## NADPH oxidase 2 (Cybb) in Mus musculus

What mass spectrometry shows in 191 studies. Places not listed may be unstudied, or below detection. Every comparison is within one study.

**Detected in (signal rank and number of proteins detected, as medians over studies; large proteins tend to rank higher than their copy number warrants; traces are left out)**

* bone marrow neutrophils | #77 of 3700 (4 studies, 53 to 88)
* peritoneal exudate cells | #100 of 4700 (1 study)
* peritoneal macrophages | #160 of 6800 (1 study)
* bone marrow-derived dendritic cells (Mus musculus with Murine coronavirus) | #100 of 2600 (1 study)
* liver-recruited macrophages | #160 of 4600 (1 study)
* lung neutrophils | #150 of 4000 (2 studies)
* blood myeloid cells | #190 of 6000 (1 study)
* bone marrow-derived dendritic cells | #140 of 2900 (2 studies, 96 to 180)
* preosteoclasts | #200 of 5600 (1 study)
* spinal cord macrophages | #260 of 8400 (1 study)
* synovial fluid | #140 of 2000 (1 study)
* bone marrow monocytes | #220 of 4100 (1 study)
* Hoxb8-derived neutrophils | #230 of 3900 (1 study)
* monocytic MDSCs | #160 of 1900 (1 study)
* Hoxb8-derived macrophages | #290 of 5100 (2 studies, 250 to 320)
* bone marrow myeloid cells | #69 of 300 (1 study)
* lineage-negative bone marrow cells | #260 of 4000 (1 study)
* alveolar macrophages | #280 of 4000 (1 study)
* bone marrow inflammatory monocytes | #400 of 6700 (1 study)
* calvaria | #410 of 4600 (1 study)
* AML cells | #460 of 5600 (1 study)
* IMG microglial cells | #590 of 7700 (2 studies, 360 to 830)
* immortalized bone marrow-derived macrophages | #460 of 4400 (5 studies, 360 to 2000)
* bone marrow | #470 of 4400 (4 studies, 140 to 560)
* forearm bone | #590 of 6400 (1 study)
* peritoneal mast cells | #540 of 4700 (1 study)
* macrophages | #620 of 5500 (2 studies, 460 to 780)
* pelvis | #660 of 6100 (1 study)
* marginal zone B cells | #600 of 4900 (1 study)
* splenic marginal zone B cells | #600 of 4900 (1 study)
* femur | #750 of 6200 (1 study)
* RAW264.7 cells | #660 of 4900 (5 studies, 230 to 1500)
* bone marrow-derived macrophages | #630 of 4300 (12 studies, middle half 520 to 800)
* splenic red pulp macrophages | #790 of 6400 (1 study)
* myeloid-derived suppressor cells | #200 of 340 (1 study)
* cultured microglia | #900 of 7000 (1 study)
* spleen B cells | #880 of 5900 (2 studies, 630 to 1100)
* lung tumor | #860 of 5500 (1 study)
* dorsal root ganglion macrophages | #540 of 1900 (1 study)
* spleen | #1000 of 6300 (12 studies, middle half 920 to 1500)
* saliva | #710 of 2700 (1 study)
* B cells | #1200 of 6000 (3 studies, 500 to 1200)
* immortalized macrophages | #940 of 3400 (2 studies, 370 to 1500)
* tendon | #800 of 2300 (1 study)
* BV-2 cells | #1400 of 6000 (3 studies, 1200 to 2100)
* kidney abscess (Mus musculus with Staphylococcus aureus) | #870 of 2100 (1 study)
* gonadal white adipocytes | #1700 of 7600 (1 study)
* J774A.1 cells | #1600 of 5900 (1 study)
* activated B cells | #2000 of 7800 (2 studies, 1300 to 2700)
* cecal submucosal edema | #1000 of 2100 (1 study)
* CD4+ T cells | #2100 of 7100 (3 studies, 2000 to 3100)
* BMA3.1A7 cells | #1900 of 5500 (1 study)
* lung | #2000 of 5800 (15 studies, middle half 1300 to 2400)
* N9 microglia | #2100 of 6300 (1 study)
* RAW264.7 cells (Mus musculus with Streptococcus suis) | #1500 of 2800 (1 study)
* cecal contents (microbial community with Mus musculus) | #1200 of 1800 (1 study)
* jejunum | #2700 of 7600 (2 studies, 2100 to 3400)
* leukemia stem cells | #2400 of 6100 (2 studies, 270 to 4600)
* osteoclasts | #1800 of 3400 (1 study)
* pulmonary artery smooth muscle cells | #1500 of 2200 (1 study)
* ileum | #2500 of 6100 (1 study)
* liver sinusoidal endothelial cells | #2600 of 6500 (1 study)
* colon | #2400 of 5700 (6 studies, 1400 to 5100)
* subcutaneous white adipose tissue | #2800 of 6100 (3 studies, 2700 to 3100)
* epididymal white adipose tissue | #2900 of 6200 (3 studies, 2500 to 3600)
* diaphragm | #2900 of 6100 (1 study)
* blood basophils | #2400 of 3700 (1 study)
* gonadal adipose tissue | #3300 of 6400 (1 study)
* intestine | #3200 of 6200 (2 studies, 2300 to 4200)
* thymus | #3600 of 7900 (2 studies, 2600 to 4700)
* microglia | #3100 of 5800 (5 studies, 340 to 4200)
* liver | #3200 of 6000 (34 studies, middle half 2700 to 3700)
* visceral adipose tissue | #4100 of 8700 (1 study)
* cortical astrocytes | #3600 of 6500 (1 study)
* colon (Mus musculus with Citrobacter rodentium) | #3100 of 4700 (1 study)
* aorta | #3200 of 4800 (1 study)
* glomeruli | #4700 of 9700 (1 study)
* distal colon | #3700 of 6000 (1 study)
* kidney | #4000 of 6800 (2 studies)
* proximal colon | #3800 of 5900 (1 study)
* blood progenitor cells | #4500 of 8300 (1 study)
* adipose tissue | #4100 of 6500 (1 study)
* subcutaneous adipose tissue | #4800 of 8700 (1 study)
* hippocampus | #4600 of 6800 (1 study)
* small intestine | #4800 of 6900 (1 study)
* brown adipose tissue | #5300 of 7900 (1 study)
* embryonic fibroblasts | #5700 of 8800 (1 study)
* thoracic aorta | #5500 of 7900 (1 study)

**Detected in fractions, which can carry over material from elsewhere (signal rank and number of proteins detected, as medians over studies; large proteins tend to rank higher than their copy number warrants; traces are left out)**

* bone marrow-derived dendritic cells, phagosomes | #46 of 2300 (1 study)
* RAW264.7 cells, phagosomes | #74 of 2800 (1 study)
* spleen, integral membranes | #71 of 2200 (1 study)
* bone marrow, membranes | #160 of 8500 (1 study)
* bone marrow-derived macrophages, phagosomes | #110 of 2100 (1 study)
* COPI vesicles | #72 of 560 (1 study)
* bone marrow neutrophils, neutrophil extracellular traps | #220 of 4600 (1 study)
* bone marrow-derived macrophages, extracellular vesicles | #110 of 830 (1 study)
* bone marrow neutrophils, neutrophil extracellular traps (Mus musculus with SFTS virus) | #260 of 4200 (1 study)
* lung, integral membranes | #200 of 2200 (1 study)
* splenic dendritic cells, plasma membrane | #160 of 1400 (1 study)
* RAW264.7 cells, exosomes | #160 of 790 (1 study)
* J774 macrophages, light membranes | #340 of 3100 (1 study)
* bone marrow, cytoplasm | #1400 of 7300 (1 study)

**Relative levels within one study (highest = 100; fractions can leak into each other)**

* spleen 100, lung 89
* cultured microglia 100, BV-2 cells 43, microglia 1
* bone marrow 100, spleen 44, lung 25, subcutaneous white adipose tissue 12, down to stomach 4

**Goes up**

* B cells purified from lymph nodes of adult C57BL/6 mice; anti-CD40 (40 h) vs naive: 1.7-fold (n=3)
* cytoplasmic fraction of bone marrow cells from INR leukemic mice co-cultured with bone marrow endothelial cells; Compound 27 Elovl1 inhibitor (5 days) vs vehicle: 2.7-fold (n=3)
* membrane fraction of bone marrow cells from INR leukemic mice co-cultured with bone marrow endothelial cells; Compound 27 Elovl1 inhibitor (7 days) vs vehicle: 1.6-fold (n=3)
* bone marrow-derived macrophages from mice; LPS (24 h) vs untreated, wild type: 2.3-fold (n=3)
* bone marrow-derived macrophages from mice; LPS (48 h) vs untreated, wild type: 2.7-fold (n=3)
* sorted CD45-intermediate B220-intermediate IgM-negative pro- and pre-B cell precursors from bone marrow of mice; leukemia with heterozygous mutant IL7R vs control pro/pre-B cells: 5.2-fold (n=3)
* distal colon of mice; treated vs untreated: 3.3-fold (n=8)
* epididymal visceral white adipose tissue of mice; 4 weeks high-fat diet then 4 weeks chow vs 8 weeks regular chow: 4-fold (n=5)
* forepaws of mice; RDEB vs wild type, 3-4 weeks old: quantified only in RDEB 4 wk (n=3)
* heart tissue of mice; heterozygous Chchd10 mutant knock-in vs wild type: 1.6-fold (n=4)
* immortalized bone-marrow-derived macrophages from mice; transfected Kdo2-lipid A (1 ng/mL, 24 h) vs untreated: 1.9-fold (n=3)
* immortalized mouse macrophages (wild type); LPS (24 h) vs untreated: 1.7-fold (n=3)
* kidney of adult mice; unilateral ureteral obstruction vs sham operation: quantified only in UUO (n=5)
* kidney of mice with hepatocyte-specific Uox deletion and control mice; liver-specific Uox knockout vs control: 2.7-fold (n=6)
* Lin-negative leukemia stem cells sorted from spleens of leukemic mice; Slc6a6 (TauT) knockout vs wild type: 6.6-fold (n=5)
* liver of C57BL/6N-background mice; Apc/Smad4 intestinal cancer cachexia vs wild-type littermates, males: 1.4-fold (n=2)
* liver of mice; CDAHFD vs regular chow: 1.6-fold (n=6)
* liver of male C57BL/6 mice; CCl4 vs olive oil control: 1.6-fold (n=3)
* livers of adult female mice after 24 h fasting; hepatocyte Tsc1 knockout with RagA GTP vs wild type: 1.4-fold (n=4)
* liver of mice; advanced NASH (fibrotic) vs normal: 2.2-fold (n=8)
* peptidisc membrane protein library from liver of mice; high-fat diet with ethanol in drinking water vs untreated: 9.2-fold (n=3)
* liver of adult male CD2F1 mice; C26 tumour-bearing cachexia vs PBS control, both vehicle-treated: 1.6-fold (n=4)
* liver of adult male mice; fast food-mimicking diet vs low-fat diet, both at 22 °C for 16 weeks: 1.8-fold (n=6)
* liver of adult male mice; fast food-mimicking diet vs low-fat diet, both at 22 °C for 24 weeks: 2.5-fold (n=6)
* lungs of adult mice with doxycycline-inducible Nedd4-2 deletion in lung epithelial cells and littermate controls; Nedd4-2 conditional knockout vs control, both on vehicle food: 2.2-fold (n=8)
* lung of adult male C57BL/6 mice; LPS vs saline control: 4.5-fold (n=3)
* lung of adult male C57BL/6 mice; LPS plus insulin vs saline control: 4.4-fold (n=3)
* lung tissue of mice; bleomycin-induced fibrosis at day 28 vs healthy day 0: 1.6-fold (n=4)
* lung tissue of mice; bleomycin vs saline, in Vcan heterozygous mice: 2.8-fold (n=3)
* mouse macrophages in culture; Neisseria OMVs (50 µg/mL, 24 h) vs PBS: 2.3-fold (n=3)
* macrophages differentiated in culture from mouse Hoxb8 progenitors with M-CSF; LPS (100 ng/ml, 24 h) vs untrained: 1.8-fold (n=4)
* macrophages differentiated in culture from mouse Hoxb8 progenitors with M-CSF; poly(I:C) (10 µg/ml, 24 h) vs untrained: 1.8-fold (n=4)
* CD11b-positive microglia isolated from cerebrum of mice; APP NL-G-F knock-in vs wild type, 12 months old: 3.5-fold (n=3)
* purified monocytic myeloid-derived suppressor cells differentiated ex vivo from bone marrow of C57BL/6 mice vs ex vivo differentiated bone marrow-derived myeloid cells of C57BL/6 mice cultured in B16F0-MCSF conditioned medium; monocytic MDSC vs TAM: 4.3-fold (n=3)
* pancreas of mice; cerulein-induced acute pancreatitis vs sham: 4.7-fold (n=6)
* proximal colon of mice; treated vs untreated: 3.1-fold (n=8)
* microvesicles isolated from culture medium of mouse RAW 264.7 macrophages; Mycobacterium abscessus infection vs uninfected: 1.5-fold (n=3)
* right ventricle of adult mice; chronic hypoxia added to high-fat diet and L-NAME vs high-fat diet and L-NAME alone: 2.3-fold (n=5)
* sciatic nerve of 4-week-old male mice; spared nerve injury vs sham surgery, 14 days after: 1.7-fold (n=6)
* back skin of adult mice; imiquimod with vehicle gel vs vehicle gel only: 3.8-fold (n=6)
* spleen of C57BL/6J mice; 4 weeks vs 1 week of age: 2.2-fold (n=10)
* superior mesenteric artery of 14-week-old mice; smooth muscle-specific LRP1 knockout vs wild type: quantified only in LRP1 knockout (n=4)

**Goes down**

* primary B cells from mouse lymph nodes; activated vs naive: 2.9-fold (n=3)
* B cells purified from lymph nodes of adult C57BL/6 mice; anti-CD40 + IL-4 (40 h) vs naive: 1.7-fold (n=3)
* B cells purified from lymph nodes of adult C57BL/6 mice; anti-IgM + anti-CD40 + IL-4 (40 h) vs naive: 2.4-fold (n=3)
* B cells purified from lymph nodes of adult C57BL/6 mice; anti-IgM + IL-4 (40 h) vs naive: 1.7-fold (n=3)
* decellularized extracellular matrix of colon from mice; DSS colitis day 80 vs healthy: 2-fold (n=5)
* immortalized adult-derived mouse microglial (IMG) cells; interleukin-4 (24 h) vs untreated, in wild type cells: 1.8-fold (n=3)
* immortalized adult-derived mouse microglial (IMG) cells; interleukin-4 (24 h) vs untreated, in Kdm5b knockout cells: 2-fold (n=3)
* liver of male C57BL/6 mice; NPLC0393 vs no NPLC0393, both with CCl4: 1.3-fold (n=3)
* liver of C57BL/6J mice; 4 weeks vs 1 week of age: 1.6-fold (n=10)
* lungs of adult mice with doxycycline-inducible Nedd4-2 deletion in lung epithelial cells and littermate controls; pirfenidone vs vehicle in Nedd4-2 conditional knockout mice: 1.8-fold (n=8)
* back skin of adult mice; zileuton vs vehicle gel, both with imiquimod: 1.6-fold (n=6)
* back skin of adult mice; cligosiban vs vehicle gel, both with imiquimod: 1.8-fold (n=6)
* back skin of adult mice; anti-IL-17RA antibody vs vehicle gel, both with imiquimod: 1.6-fold (n=6)
* subcutaneous white adipose tissue of adult male C57BL/6 mice; high-fat diet vs control diet: 2.1-fold (n=6)
* subcutaneous white adipose tissue of adult male C57BL/6 mice; high-fat diet in low responders vs control diet: 2-fold (n=5)
* subcutaneous white adipose tissue of male C57BL/6J mice; cold (5 °C) vs thermoneutral (30 °C), 3 weeks: 1.5-fold (n=5)

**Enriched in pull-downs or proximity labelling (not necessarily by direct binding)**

* acyl-biotin exchange pull-downs from immortalized mouse bone marrow-derived macrophages; hydroxylamine-treated vs no-hydroxylamine control, untreated cells: 16-fold (n=3)
* acyl-biotin exchange pull-downs from immortalized mouse bone marrow-derived macrophages; hydroxylamine-treated vs no-hydroxylamine control, LPS-stimulated cells: 15-fold (n=3)

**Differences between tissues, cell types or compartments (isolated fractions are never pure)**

* Mus musculus bone marrow monocytes; CD11b-high vs CD11b-low precursors, both from control mice: 2-fold higher (n=4)
* Salmonella-infected cecal mucosa of adult C57BL/6 mice, laser-capture microdissected, day 3 after infection; FnBPA5-positive vs FnBPA5-negative regions: 2.8-fold higher (n=4)
* Mus musculus; cTECs vs mTECs: 3.5-fold lower (n=3)
* Mus musculus; abscess vs cortex, 4 days post infection: quantified only in Abscess 4 dpi (n=3)
* Mus musculus; lung vs kidney: quantified only in lung (n=3)
* Mus musculus nuclear extract; lung vs liver, ZT7: 2.9-fold higher (n=3)
* Mus musculus; sorted mast cells vs total peritoneal exudate cells: 2.7-fold lower (n=6)
* Mus musculus; pDC vs cDC1: 3-fold higher (n=4)